NADH-ubiquinone oxidoreductase chain 1 (ND1) in Mus musculus

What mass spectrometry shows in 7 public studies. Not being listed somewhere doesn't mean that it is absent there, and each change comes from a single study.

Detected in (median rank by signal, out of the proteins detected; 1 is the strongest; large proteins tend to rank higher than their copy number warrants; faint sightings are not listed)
thalamus  #2600 of 8800 (1 study)
prefrontal cortex  #2700 of 6200 (1 study)
fibroblasts  #4200 of 7900 (1 study)
lung fibroblasts  #4000 of 7100 (1 study)
brain  #4400 of 7600 (1 study)
somites  #4400 of 7500 (1 study)
embryonic fibroblasts  #4600 of 7700 (1 study)
anterior presomitic mesoderm  #4800 of 7500 (1 study)

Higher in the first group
quiescent primary lung fibroblasts from mice, grown to confluence in culture | 450 mOsm/l medium vs 350 mOsm/l control, both at 37 °C | 1.4× (n=2)